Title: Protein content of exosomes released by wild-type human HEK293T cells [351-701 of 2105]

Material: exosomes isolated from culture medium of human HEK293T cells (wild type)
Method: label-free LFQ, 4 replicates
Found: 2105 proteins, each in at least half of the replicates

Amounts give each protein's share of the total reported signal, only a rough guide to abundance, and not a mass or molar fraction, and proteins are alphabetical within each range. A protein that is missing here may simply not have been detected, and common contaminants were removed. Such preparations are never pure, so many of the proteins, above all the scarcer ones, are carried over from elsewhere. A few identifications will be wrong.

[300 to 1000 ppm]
AARS1 (Alanine--tRNA ligase, cytoplasmic) — usual location: cytoplasm and nucleus
AFDN (Afadin) — usual location: cell junction and adherens junction
ALDH16A1 (Aldehyde dehydrogenase family 16 member A1)
ANXA5 (Annexin A5)
ANXA7 (Annexin A7)
ATP2B1 (Plasma membrane calcium-transporting ATPase 1) — usual location: cell membrane and basolateral cell membrane
ATP5F1A (ATP synthase F(1) complex subunit alpha, mitochondrial) — usual location: mitochondrion and cell membrane
ATP5F1B (ATP synthase F(1) complex subunit beta, mitochondrial) — usual location: mitochondrion
BUB3 (Mitotic checkpoint protein BUB3) — usual location: nucleus and chromosome
CAND1 (Cullin-associated NEDD8-dissociated protein 1) — usual location: cytoplasm and nucleus
CCT6A (T-complex protein 1 subunit zeta) — usual location: cytoplasm
CD47 (Leukocyte surface antigen CD47) — usual location: cell membrane
CLSTN1 (Calsyntenin-1) — usual location: postsynaptic cell membrane and endoplasmic reticulum
COL4A2 (Collagen alpha-2(IV) chain) — usual location: secreted and extracellular space
COL6A1 (Collagen alpha-1(VI) chain) — usual location: secreted and extracellular space
COPB2 (Coatomer subunit beta') — usual location: cytoplasm and cytosol
CPD (Carboxypeptidase D) — usual location: cell membrane
CSPG4 (Chondroitin sulfate proteoglycan 4) — usual location: cell membrane and apical cell membrane
CSPG5 (Chondroitin sulfate proteoglycan 5) — usual location: cell membrane and synaptic cell membrane
CTNNB1 (Catenin beta-1) — usual location: cytoplasm and nucleus
CXADR (Coxsackievirus and adenovirus receptor) — usual location: cell membrane and basolateral cell membrane
CYFIP1 (Cytoplasmic FMR1-interacting protein 1) — usual location: cytoplasm and perinuclear region
DDB1 (DNA damage-binding protein 1) — usual location: cytoplasm and nucleus
DDX17 (Probable ATP-dependent RNA helicase DDX17) — usual location: nucleus and nucleolus
DIS3 (Exosome complex exonuclease RRP44) — usual location: cytoplasm and nucleus
DNAJA2 (DnaJ homolog subfamily A member 2) — usual location: membrane
EFNB1 (Ephrin-B1) — usual location: cell membrane and membrane raft
EHD4 (EH domain-containing protein 4) — usual location: early endosome membrane and recycling endosome membrane
EIF4A3 (Eukaryotic initiation factor 4A-III) — usual location: nucleus and cytoplasm
ENPP1 (Ectonucleotide pyrophosphatase/phosphodiesterase family member 1) — usual location: cell membrane and basolateral cell membrane
EPB41 (Protein 4.1) — usual location: cytoplasm and cytoskeleton
FARSA (Phenylalanine--tRNA ligase alpha subunit) — usual location: cytoplasm
GARS1 (Glycine--tRNA ligase) — usual location: cytoplasm and cell projection
GCN1 (Stalled ribosome sensor GCN1) — usual location: cytoplasm
GDI2 (Rab GDP dissociation inhibitor beta) — usual location: cytoplasm and membrane
GLA (Alpha-galactosidase A) — usual location: lysosome
GLUD1/GLUD2 (Glutamate dehydrogenase 1, mitochondrial) — usual location: mitochondrion and endoplasmic reticulum
GNG12 (Guanine nucleotide-binding protein G(I)/G(S)/G(O) subunit gamma-12) — usual location: cell membrane
GPC4 (Glypican-4) — usual location: cell membrane and secreted
GSTP1 (Glutathione S-transferase P) — usual location: cytoplasm and mitochondrion
H1-0 (Histone H1.0) — usual location: nucleus and chromosome
HNRNPA1/HNRNPA1L2 (Heterogeneous nuclear ribonucleoprotein A1) — usual location: nucleus and cytoplasm
HNRNPK (Heterogeneous nuclear ribonucleoprotein K) — usual location: cytoplasm and nucleus
HUWE1 (E3 ubiquitin-protein ligase HUWE1) — usual location: cytoplasm and nucleus
HYOU1 (Hypoxia up-regulated protein 1) — usual location: endoplasmic reticulum
IQGAP1 (Ras GTPase-activating-like protein IQGAP1) — usual location: cell membrane and nucleus
ITGA4 (Integrin alpha-4) — usual location: membrane
ITGAV (Integrin alpha-V) — usual location: cell membrane and cell junction
KHDRBS1 (KH domain-containing, RNA-binding, signal transduction-associated protein 1) — usual location: nucleus and cytoplasm
LYN (Tyrosine-protein kinase Lyn) — usual location: cell membrane and nucleus
M6PR (Cation-dependent mannose-6-phosphate receptor) — usual location: lysosome
MCM4 (DNA replication licensing factor MCM4) — usual location: nucleus and chromosome
MCM5 (DNA replication licensing factor MCM5) — usual location: nucleus and chromosome
MVB12A (Multivesicular body subunit 12A) — usual location: cytoplasm and nucleus
MYH10 (Myosin-10) — usual location: cell projection and lamellipodium
NOTCH2 (Neurogenic locus notch homolog protein 2) — usual location: cell membrane and nucleus
NPEPPS (Puromycin-sensitive aminopeptidase) — usual location: cytoplasm and cytosol
NPTX1 (Neuronal pentraxin-1) — usual location: secreted and cytoplasmic vesicle
PAICS (Bifunctional phosphoribosylaminoimidazole carboxylase/phosphoribosylaminoimidazole succinocarboxamide synthetase)
PLS3 (Plastin-3) — usual location: cytoplasm
PPP2R1A (Serine/threonine-protein phosphatase 2A 65 kDa regulatory subunit A alpha isoform) — usual location: cytoplasm and nucleus
PRDX2 (Peroxiredoxin-2) — usual location: cytoplasm
PRPF8 (Pre-mRNA-processing-splicing factor 8) — usual location: nucleus
PSMD12 (26S proteasome non-ATPase regulatory subunit 12)
PTX3 (Pentraxin-related protein PTX3) — usual location: secreted
PXDN (Peroxidasin homolog) — usual location: secreted and extracellular space
PYGL (Glycogen phosphorylase, liver form) — usual location: cytoplasm and cytosol
RAB11B/RAB11A (Ras-related protein Rab-11B) — usual location: recycling endosome membrane and cytoplasmic vesicle
RAB5C (Ras-related protein Rab-5C) — usual location: cell membrane and early endosome membrane
RACGAP1 (Rac GTPase-activating protein 1) — usual location: nucleus and cytoplasm
RALB (Ras-related protein Ral-B) — usual location: cell membrane and midbody
RBBP4 (Histone-binding protein RBBP4) — usual location: nucleus and chromosome
RPA1 (Replication protein A 70 kDa DNA-binding subunit) — usual location: nucleus and pml body
RPL23A (Large ribosomal subunit protein uL23) — usual location: cytoplasm and nucleus
RPL37 (Large ribosomal subunit protein eL37) — usual location: cytoplasm
RPS10 (Small ribosomal subunit protein eS10) — usual location: cytoplasm and nucleus
RPS25 (Small ribosomal subunit protein eS25) — usual location: cytoplasm
RPS7 (Small ribosomal subunit protein eS7) — usual location: cytoplasm and cytoskeleton
RRAS2 (Ras-related protein R-Ras2) — usual location: cell membrane and Golgi
SCAMP1 (Secretory carrier-associated membrane protein 1) — usual location: Golgi and recycling endosome membrane
SERINC1 (Serine incorporator 1) — usual location: endoplasmic reticulum
SLC2A1 (Solute carrier family 2, facilitated glucose transporter member 1) — usual location: cell membrane and melanosome
SLC39A6 (Zinc transporter ZIP6) — usual location: cell membrane and cell projection
SLC7A1 (High affinity cationic amino acid transporter 1) — usual location: cell membrane
SLITRK5 (SLIT and NTRK-like protein 5) — usual location: membrane
SMOC1 (SPARC-related modular calcium-binding protein 1) — usual location: secreted and extracellular space
SNAP23 (Synaptosomal-associated protein 23) — usual location: cell membrane and synapse
SND1 (Staphylococcal nuclease domain-containing protein 1) — usual location: cytoplasm and nucleus
SRSF3 (Serine/arginine-rich splicing factor 3) — usual location: nucleus and cytoplasm
STMN1 (Stathmin) — usual location: cytoplasm and cytoskeleton
STRAP (Serine-threonine kinase receptor-associated protein) — usual location: cytoplasm and nucleus
STX4 (Syntaxin-4) — usual location: cell membrane and cell projection
SUPT16H (FACT complex subunit SPT16) — usual location: nucleus and chromosome
TLN1 (Talin-1) — usual location: cell projection and ruffle membrane
TM9SF2 (Transmembrane 9 superfamily member 2) — usual location: endosome membrane and Golgi
VARS1 (Valine--tRNA ligase)
VPS37B (Vacuolar protein sorting-associated protein 37B) — usual location: late endosome membrane
VPS37C (Vacuolar protein sorting-associated protein 37C) — usual location: late endosome membrane
XPO1 (Exportin-1) — usual location: cytoplasm and nucleus
YARS1 (Tyrosine--tRNA ligase, cytoplasmic) — usual location: cytoplasm and nucleus
YES1 (Tyrosine-protein kinase Yes) — usual location: cell membrane and cytoplasm
YWHAG (14-3-3 protein gamma) — usual location: cytoplasm and cytosol
YWHAQ (14-3-3 protein theta) — usual location: cytoplasm

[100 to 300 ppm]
ABCE1 (ATP-binding cassette sub-family E member 1) — usual location: cytoplasm and mitochondrion
ACACA (Acetyl-CoA carboxylase 1) — usual location: cytoplasm and cytosol
ACOT7 (Cytosolic acyl coenzyme A thioester hydrolase) — usual location: cytoplasm and cytosol
ACTN4 (Alpha-actinin-4) — usual location: nucleus and cytoplasm
ACTR3 (Actin-related protein 3) — usual location: cytoplasm and cytoskeleton
ADAM9 (Disintegrin and metalloproteinase domain-containing protein 9) — usual location: cell membrane and secreted
ADGRL2 (Adhesion G protein-coupled receptor L2) — usual location: postsynaptic cell membrane
AKR1B1 (Aldo-keto reductase family 1 member B1) — usual location: cytoplasm
AKR7A2 (Aflatoxin B1 aldehyde reductase member 2) — usual location: mitochondrion and Golgi
ALCAM (CD166 antigen) — usual location: cell membrane and cell projection
ALDH18A1 (Delta-1-pyrroline-5-carboxylate synthase) — usual location: mitochondrion
ALDH9A1 (4-trimethylaminobutyraldehyde dehydrogenase) — usual location: cytoplasm and cytosol
AP2A2 (AP-2 complex subunit alpha-2) — usual location: cell membrane and membrane
AP2B1 (AP-2 complex subunit beta) — usual location: cell membrane and membrane
APEH (Acylamino-acid-releasing enzyme) — usual location: cytoplasm
APRT (Adenine phosphoribosyltransferase) — usual location: cytoplasm
ARF6 (ADP-ribosylation factor 6) — usual location: cytoplasm and cytosol
ARHGDIA (Rho GDP-dissociation inhibitor 1) — usual location: cytoplasm
ATP11C (Phospholipid-transporting ATPase)
ATP6V0A1 (V-type proton ATPase 116 kDa subunit a 1) — usual location: cytoplasmic vesicle and clathrin-coated vesicle membrane
ATP6V1A (V-type proton ATPase catalytic subunit A) — usual location: cytoplasm and cytosol
ATP6V1B2 (V-type proton ATPase subunit B, brain isoform) — usual location: apical cell membrane and melanosome
ATRN (Attractin) — usual location: cell membrane and secreted
BCAP31 (B-cell receptor-associated protein 31) — usual location: endoplasmic reticulum
BLMH (Bleomycin hydrolase) — usual location: cytoplasm and cytoplasmic granule
BTN2A1 (Butyrophilin subfamily 2 member A1) — usual location: membrane
CAPN7 (Calpain-7) — usual location: nucleus
CAPZA1 (F-actin-capping protein subunit alpha-1) — usual location: cytoplasm and cytoskeleton
CASK (Peripheral plasma membrane protein CASK) — usual location: nucleus and cytoplasm
CBS (Cystathionine beta-synthase) — usual location: cytoplasm and nucleus
CCAR2 (Cell cycle and apoptosis regulator protein 2) — usual location: nucleus and cytoplasm
CD99 (CD99 antigen) — usual location: membrane
CDH2 (Cadherin-2) — usual location: cell membrane and sarcolemma
CHLSN (Protein cholesin) — usual location: secreted
CHMP1A (Charged multivesicular body protein 1a) — usual location: cytoplasm and endosome membrane
CKMT1A (Creatine kinase U-type, mitochondrial) — usual location: mitochondrion
CLIC1 (Chloride intracellular channel protein 1) — usual location: nucleus and cytoplasm
CLIC4 (Chloride intracellular channel protein 4) — usual location: cytoplasm and cytoskeleton
CLTB (Clathrin light chain B) — usual location: cytoplasmic vesicle membrane and membrane
COL2A1 (Collagen alpha-1(II) chain) — usual location: secreted and extracellular space
COPE (Coatomer subunit epsilon) — usual location: cytoplasm and Golgi
CPNE1 (Copine-1) — usual location: nucleus and cytoplasm
CS (Citrate synthase, mitochondrial) — usual location: mitochondrion
CSE1L (Exportin-2) — usual location: cytoplasm and nucleus
CTPS1 (CTP synthase 1) — usual location: cytoplasm and cytosol
DAG1 (Dystroglycan 1) — usual location: secreted and extracellular space
DCTN1 (Dynactin subunit 1) — usual location: cytoplasm and cytoskeleton
DDX1 (ATP-dependent RNA helicase DDX1) — usual location: nucleus and cytoplasm
DDX21 (Nucleolar RNA helicase 2) — usual location: nucleus and nucleolus
DDX39B (Spliceosome RNA helicase DDX39B) — usual location: nucleus and cytoplasm
DDX3X/DDX3Y (ATP-dependent RNA helicase DDX3X) — usual location: cell membrane and nucleus
DERA (Deoxyribose-phosphate aldolase) — usual location: cytoplasm and cytoplasmic granule
DIP2A (Disco-interacting protein 2 homolog A) — usual location: cell membrane and mitochondrion
DIPK2A (Divergent protein kinase domain 2A) — usual location: cytoplasmic vesicle and copi-coated vesicle
DKC1 (H/ACA ribonucleoprotein complex subunit DKC1) — usual location: nucleus and nucleolus
DLAT (Dihydrolipoyllysine-residue acetyltransferase component of pyruvate dehydrogenase complex, mitochondrial) — usual location: mitochondrion
DNAJC7 (DnaJ homolog subfamily C member 7) — usual location: cytoplasm and nucleus
DNM2 (Dynamin-2) — usual location: cytoplasm and cytoskeleton
DYNC1I2 (Cytoplasmic dynein 1 intermediate chain 2) — usual location: cytoplasm and cytoskeleton
DYNC1LI1 (Cytoplasmic dynein 1 light intermediate chain 1) — usual location: cytoplasm and chromosome
EDC4 (Enhancer of mRNA-decapping protein 4) — usual location: cytoplasm and p-body
EDIL3 (EGF-like repeat and discoidin I-like domain-containing protein 3) — usual location: secreted
EFTUD2 (116 kDa U5 small nuclear ribonucleoprotein component) — usual location: nucleus
EIF2S3/EIF2S3B (Eukaryotic translation initiation factor 2 subunit 3) — usual location: cytoplasm and cytosol
EIF3D (Eukaryotic translation initiation factor 3 subunit D) — usual location: cytoplasm
EIF3E (Eukaryotic translation initiation factor 3 subunit E) — usual location: cytoplasm and nucleus
EIF3F (Eukaryotic translation initiation factor 3 subunit F) — usual location: cytoplasm
EIF3H (Eukaryotic translation initiation factor 3 subunit H) — usual location: cytoplasm
ELP1 (Elongator complex protein 1) — usual location: cytoplasm and nucleus
EPHA2 (Ephrin type-A receptor 2) — usual location: cell membrane and cell projection
ESD (S-formylglutathione hydrolase) — usual location: cytoplasm and cytoplasmic vesicle
F11R (Junctional adhesion molecule A) — usual location: cell junction and tight junction
FHL1 (Four and a half LIM domains protein 1) — usual location: cytoplasm and nucleus
FKBP4 (Peptidyl-prolyl cis-trans isomerase FKBP4) — usual location: cytoplasm and cytosol
FMNL2 (Formin-like protein 2) — usual location: cytoplasm
FREM2 (FRAS1-related extracellular matrix protein 2) — usual location: cell membrane
FUCA2 (Plasma alpha-L-fucosidase) — usual location: secreted
GJC1 (Gap junction gamma-1 protein) — usual location: cell membrane and cell junction
GLUL (Glutamine synthetase) — usual location: cytoplasm and cytosol
GMPS (GMP synthase [glutamine-hydrolyzing]) — usual location: cytoplasm and cytosol
GNA11 (Guanine nucleotide-binding protein subunit alpha-11) — usual location: cell membrane and cytoplasm
GNA13 (Guanine nucleotide-binding protein subunit alpha-13) — usual location: cell membrane and melanosome
GNG5 (Guanine nucleotide-binding protein G(I)/G(S)/G(O) subunit gamma-5) — usual location: cell membrane
GPC1 (Glypican-1) — usual location: cell membrane and endosome
GPC3 (Glypican-3) — usual location: cell membrane
GPC6 (Glypican-6) — usual location: cell membrane and secreted
GPM6B (Neuronal membrane glycoprotein M6-b) — usual location: cell membrane
GYS1 (Glycogen [starch] synthase, muscle)
H2AC6 (Histone H2A type 1-C) — usual location: nucleus and chromosome
H2AZ2/H2AZ1 (Histone H2A.V) — usual location: nucleus and chromosome
H2BC4/H2BC14/H2BC15/… (Histone H2B type 1-C/E/F/G/I) — usual location: nucleus and chromosome
HDAC2 (Histone deacetylase 2) — usual location: nucleus and cytoplasm
HMGA1 (High mobility group protein HMG-I/HMG-Y) — usual location: nucleus and chromosome
HNRNPA0 (Heterogeneous nuclear ribonucleoprotein A0) — usual location: nucleus
HNRNPA2B1 (Heterogeneous nuclear ribonucleoproteins A2/B1) — usual location: nucleus and nucleoplasm
HNRNPA3 (Heterogeneous nuclear ribonucleoprotein A3) — usual location: nucleus
HNRNPH1 (Heterogeneous nuclear ribonucleoprotein H) — usual location: nucleus and nucleoplasm
HNRNPL (Heterogeneous nuclear ribonucleoprotein L) — usual location: nucleus and nucleoplasm
HNRNPR (Heterogeneous nuclear ribonucleoprotein R) — usual location: nucleus and microsome
HSP90AB2P (Putative heat shock protein HSP 90-beta 2) — usual location: cytoplasm
HSPA4 (Heat shock 70 kDa protein 4) — usual location: cytoplasm
HSPH1 (Heat shock protein 105 kDa) — usual location: cytoplasm
IFNGR1 (Interferon gamma receptor 1) — usual location: cell membrane
IGF1R (Insulin-like growth factor 1 receptor) — usual location: cell membrane
IPO5 (Importin-5) — usual location: cytoplasm and nucleus
IPO7 (Importin-7) — usual location: cytoplasm and nucleus
ITCH (E3 ubiquitin-protein ligase Itchy homolog) — usual location: cell membrane and cytoplasm
ITGA2 (Integrin alpha-2) — usual location: membrane
ITGA5 (Integrin alpha-5) — usual location: cell membrane and cell junction
ITGA8 (Integrin alpha-8) — usual location: membrane and cell membrane
ITGB5 (Integrin beta-5) — usual location: cell membrane
JAM3 (Junctional adhesion molecule C) — usual location: cell membrane and cell junction
KIF5B (Kinesin-1 heavy chain) — usual location: cytoplasm and cytoskeleton
KPNA2 (Importin subunit alpha-1) — usual location: cytoplasm and nucleus
LAMP2 (Lysosome-associated membrane glycoprotein 2) — usual location: lysosome and endosome membrane
LARP1 (La-related protein 1) — usual location: cytoplasm and cytoplasmic granule
LIN7C (Protein lin-7 homolog C) — usual location: cell membrane and basolateral cell membrane
LLGL1 (Lethal(2) giant larvae protein homolog 1) — usual location: early endosome membrane and Golgi
LMAN2 (Vesicular integral-membrane protein VIP36) — usual location: endoplasmic reticulum and Golgi
MAPK3 (Mitogen-activated protein kinase 3) — usual location: cytoplasm and nucleus
MCM3 (DNA replication licensing factor MCM3) — usual location: nucleus and chromosome
MCM6 (DNA replication licensing factor MCM6) — usual location: nucleus and chromosome
MDH1 (Malate dehydrogenase, cytoplasmic) — usual location: cytoplasm and cytosol
MDN1 (Midasin) — usual location: nucleus and nucleolus
MIF (Macrophage migration inhibitory factor) — usual location: secreted and cytoplasm
MOXD1 (DBH-like monooxygenase protein 1) — usual location: endoplasmic reticulum
MSH2 (DNA mismatch repair protein Msh2) — usual location: nucleus and chromosome
MYL6 (Myosin light polypeptide 6)
MYO1C (Unconventional myosin-Ic) — usual location: cytoplasm and nucleus
MYO1D (Unconventional myosin-Id) — usual location: cytoplasm and perikaryon
NAA15 (N-alpha-acetyltransferase 15, NatA auxiliary subunit) — usual location: cytoplasm and nucleus
NANS (N-acetylneuraminate-9-phosphate synthase)
NCKAP1 (Nck-associated protein 1) — usual location: cell membrane and cell projection
NDNF (Protein NDNF) — usual location: secreted
NECTIN2 (Nectin-2) — usual location: cell membrane
NEDD4 (E3 ubiquitin-protein ligase NEDD4) — usual location: cytoplasm and nucleus
NHERF1 (Na(+)/H(+) exchange regulatory cofactor NHE-RF1) — usual location: cytoplasm and apical cell membrane
NHERF2 (Na(+)/H(+) exchange regulatory cofactor NHE-RF2) — usual location: endomembrane system and nucleus
NMT1 (Glycylpeptide N-tetradecanoyltransferase 1) — usual location: cytoplasm and cytosol
NPC1 (NPC intracellular cholesterol transporter 1) — usual location: late endosome membrane and lysosome
NRAS (GTPase NRas) — usual location: cell membrane and Golgi
NSF (Vesicle-fusing ATPase) — usual location: cytoplasm
NSUN2 (RNA cytosine C(5)-methyltransferase NSUN2) — usual location: nucleus and nucleolus
OCLN (Occludin) — usual location: cell membrane and cell junction
PACSIN3 (Protein kinase C and casein kinase substrate in neurons protein 3) — usual location: cytoplasm and cell membrane
PALS2 (Protein PALS2) — usual location: membrane
PARK7 (Parkinson disease protein 7) — usual location: cell membrane and cytoplasm
PCBP1 (Poly(rC)-binding protein 1) — usual location: nucleus and cytoplasm
PCNA (Proliferating cell nuclear antigen) — usual location: nucleus
PDCD6 (Programmed cell death protein 6) — usual location: endoplasmic reticulum and cytoplasmic vesicle
PEBP1 (Phosphatidylethanolamine-binding protein 1) — usual location: cytoplasm
PFKL (ATP-dependent 6-phosphofructokinase, liver type) — usual location: cytoplasm
PFKP (ATP-dependent 6-phosphofructokinase, platelet type) — usual location: cytoplasm
PGD (6-phosphogluconate dehydrogenase, decarboxylating) — usual location: cytoplasm
PIP5K1A (Phosphatidylinositol 4-phosphate 5-kinase type-1 alpha) — usual location: cell membrane and cytoplasm
PLAUR (Urokinase plasminogen activator surface receptor) — usual location: cell membrane and cell projection
PLOD1 (Procollagen-lysine,2-oxoglutarate 5-dioxygenase 1) — usual location: rough endoplasmic reticulum membrane
PLXNA1 (Plexin-A1) — usual location: cell membrane
PLXNB2 (Plexin-B2) — usual location: cell membrane
POLR2A (DNA-directed RNA polymerase II subunit RPB1) — usual location: nucleus and cytoplasm
POLR2B (DNA-directed RNA polymerase II subunit RPB2) — usual location: nucleus
PRDX6 (Peroxiredoxin-6) — usual location: cytoplasm and lysosome
PRKAR2A (cAMP-dependent protein kinase type II-alpha regulatory subunit) — usual location: cytoplasm and cell membrane
PSMD10 (26S proteasome non-ATPase regulatory subunit 10) — usual location: cytoplasm and nucleus
PSMD14 (26S proteasome non-ATPase regulatory subunit 14)
PTGES3 (Prostaglandin E synthase 3) — usual location: cytoplasm
PVR (Poliovirus receptor) — usual location: cell membrane and secreted
RAB10 (Ras-related protein Rab-10) — usual location: cytoplasmic vesicle membrane and Golgi
RAB13 (Ras-related protein Rab-13) — usual location: cell membrane and cytoplasmic vesicle membrane
RAB14 (Ras-related protein Rab-14) — usual location: recycling endosome and early endosome membrane
RAB1A (Ras-related protein Rab-1A) — usual location: Golgi and endoplasmic reticulum
RAB2A (Ras-related protein Rab-2A) — usual location: endoplasmic reticulum and melanosome
RAB6A (Ras-related protein Rab-6A) — usual location: Golgi and cytoplasmic vesicle
RAB8A (Ras-related protein Rab-8A) — usual location: cell membrane and Golgi
RAD50 (DNA repair protein RAD50) — usual location: nucleus and chromosome
RALY (RNA-binding protein Raly) — usual location: nucleus
RANBP1 (Ran-specific GTPase-activating protein)
RAP1A (Ras-related protein Rap-1A) — usual location: cell membrane and cytoplasm
RAP2B (Ras-related protein Rap-2b) — usual location: recycling endosome membrane
RARS1 (Arginine--tRNA ligase, cytoplasmic) — usual location: cytoplasm and cytosol
RBM39 (RNA-binding protein 39) — usual location: nucleus
RCC1 (Regulator of chromosome condensation) — usual location: nucleus and chromosome
RCC2 (Protein RCC2) — usual location: nucleus and nucleolus
RHOB (Rho-related GTP-binding protein RhoB) — usual location: late endosome membrane and cell membrane
RHOG (Rho-related GTP-binding protein RhoG) — usual location: cell membrane
RNPEP (Aminopeptidase B) — usual location: secreted
RPL23 (Large ribosomal subunit protein uL14) — usual location: cytoplasm
RPL35 (Large ribosomal subunit protein uL29) — usual location: cytoplasm
RPL37A (Large ribosomal subunit protein eL43) — usual location: cytoplasm
RPLP1 (Large ribosomal subunit protein P1)
RPS12 (Small ribosomal subunit protein eS12) — usual location: cytoplasm and nucleus
RPS17 (Small ribosomal subunit protein eS17) — usual location: cytoplasm and nucleus
RPS20 (Small ribosomal subunit protein uS10) — usual location: cytoplasm
RPS28 (Small ribosomal subunit protein eS28) — usual location: cytoplasm and cytosol
RRM1 (Ribonucleoside-diphosphate reductase large subunit) — usual location: cytoplasm
RSL1D1 (Ribosomal L1 domain-containing protein 1) — usual location: nucleus and nucleolus
SCAMP2 (Secretory carrier-associated membrane protein 2) — usual location: Golgi and recycling endosome membrane
SEC22B (Vesicle-trafficking protein SEC22b) — usual location: endoplasmic reticulum and Golgi
SEPTIN2 (Septin-2) — usual location: cytoplasm and cytoskeleton
SEPTIN7 (Septin-7) — usual location: cytoplasm and chromosome
SF3B1 (Splicing factor 3B subunit 1) — usual location: nucleus
SF3B2 (Splicing factor 3B subunit 2) — usual location: nucleus
SH3GL1 (Endophilin-A2) — usual location: cytoplasm and early endosome membrane
SLC12A2 (Solute carrier family 12 member 2) — usual location: basolateral cell membrane
SLC1A4 (Neutral amino acid transporter A) — usual location: membrane and melanosome
SLC20A1 (Sodium-dependent phosphate transporter 1) — usual location: cell membrane
SLC29A1 (Equilibrative nucleoside transporter 1) — usual location: basolateral cell membrane and apical cell membrane
SLC44A1 (Choline transporter-like protein 1) — usual location: cell membrane and mitochondrion
SMPDL3B (Acid sphingomyelinase-like phosphodiesterase 3b) — usual location: secreted and cell membrane
SNRNP70 (U1 small nuclear ribonucleoprotein 70 kDa) — usual location: nucleus and nucleoplasm
SNRPB/SNRPN (Small nuclear ribonucleoprotein-associated proteins B and B') — usual location: cytoplasm and cytosol
SNRPD2 (Small nuclear ribonucleoprotein Sm D2) — usual location: cytoplasm and cytosol
SNRPD3 (Small nuclear ribonucleoprotein Sm D3) — usual location: cytoplasm and cytosol
SOD1 (Superoxide dismutase [Cu-Zn]) — usual location: cytoplasm and nucleus
SRGAP2/SRGAP2B (SLIT-ROBO Rho GTPase-activating protein 2) — usual location: cell membrane and cell projection
SRI (Sorcin) — usual location: cytoplasm and sarcoplasmic reticulum membrane
SRM (Spermidine synthase)
SRSF2 (Serine/arginine-rich splicing factor 2) — usual location: nucleus and nucleoplasm
STAMBP (STAM-binding protein) — usual location: nucleus and membrane
STOM (Stomatin) — usual location: cell membrane and cytoplasm
STUB1 (E3 ubiquitin-protein ligase CHIP) — usual location: cytoplasm and nucleus
STX7 (Syntaxin-7) — usual location: early endosome membrane
SYMPK (Symplekin) — usual location: cytoplasm and cytoskeleton
SYNCRIP (Heterogeneous nuclear ribonucleoprotein Q) — usual location: cytoplasm and microsome
TARS1 (Threonine--tRNA ligase 1, cytoplasmic) — usual location: cytoplasm
TBCA (Tubulin-specific chaperone A) — usual location: cytoplasm and cytoskeleton
TENM3 (Teneurin-3) — usual location: cell membrane and cell projection
TMSB10 (Thymosin beta-10) — usual location: cytoplasm and cytoskeleton
TNPO1 (Transportin-1) — usual location: cytoplasm and nucleus
TPI1 (Triosephosphate isomerase) — usual location: cytoplasm
TPP2 (Tripeptidyl-peptidase 2) — usual location: cytoplasm and nucleus
TRA2B (Transformer-2 protein homolog beta) — usual location: nucleus
TSPAN14 (Tetraspanin-14) — usual location: cell membrane
TSPAN4 (Tetraspanin-4) — usual location: cell membrane
TTLL12 (Tubulin--tyrosine ligase-like protein 12) — usual location: cytoplasm and midbody
TUBA1C (Tubulin alpha-1C chain) — usual location: cytoplasm and cytoskeleton
TUBB6 (Tubulin beta-6 chain) — usual location: cytoplasm and cytoskeleton
TXN (Thioredoxin) — usual location: nucleus and cytoplasm
UCHL1 (Ubiquitin carboxyl-terminal hydrolase isozyme L1) — usual location: cytoplasm and endoplasmic reticulum
UXS1 (UDP-glucuronic acid decarboxylase 1) — usual location: Golgi
VAT1 (Synaptic vesicle membrane protein VAT-1 homolog) — usual location: cytoplasm and mitochondrion
VPS35 (Vacuolar protein sorting-associated protein 35) — usual location: cytoplasm and membrane
WDR1 (WD repeat-containing protein 1) — usual location: cytoplasm and cytoskeleton
WDR77 (Methylosome protein WDR77) — usual location: nucleus and cytoplasm
YWHAB (14-3-3 protein beta/alpha) — usual location: cytoplasm and melanosome
YWHAH (14-3-3 protein eta)
ZC3HAV1 (Zinc finger CCCH-type antiviral protein 1) — usual location: cytoplasm and nucleus
ZDHHC5 (Palmitoyltransferase ZDHHC5) — usual location: cell membrane and synapse